Title: Rattus norvegicus Gtf2a2, Transcription initiation factor IIA subunit 2

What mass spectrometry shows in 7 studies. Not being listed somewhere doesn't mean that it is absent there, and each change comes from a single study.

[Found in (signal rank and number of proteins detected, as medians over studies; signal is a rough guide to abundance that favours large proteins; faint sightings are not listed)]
• INS-1 832/13 cells [#1800 of 3200 (1 study)]
• NR8383 cells [#2600 of 6000 (1 study)]
• oligodendrocyte precursor cells [#2200 of 3400 (1 study)]
• testis [#3100 of 5600 (1 study)]
• medial prefrontal cortex [#2900 of 4500 (1 study)]
• cardiomyocytes [#3800 of 5500 (1 study)]
• heart [#4600 of 6700 (1 study)]